# Escherichia coli sgcX Putative aminopeptidase SgcX [P39366]

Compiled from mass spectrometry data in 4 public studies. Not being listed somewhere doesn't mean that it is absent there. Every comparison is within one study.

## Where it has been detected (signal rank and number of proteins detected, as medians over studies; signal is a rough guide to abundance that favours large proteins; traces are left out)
- cultured cells  no. 1400 of 2300 (2 studies, 1400 to 1500)

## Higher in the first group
- nitroxoline-resistant mutant M1 vs wild type [Escherichia coli ATCC 25922 grown to early stationary phase in Mueller-Hinton broth]: 23x (n=4)
- nitroxoline-resistant mutant M7 vs wild type [Escherichia coli ATCC 25922 grown to early stationary phase in Mueller-Hinton broth]: 18x (n=4)

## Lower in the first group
- tsp deletion vs wild type [Escherichia coli K-12 MG1655 cells in late stationary phase LB culture]: 1.6x (n=3)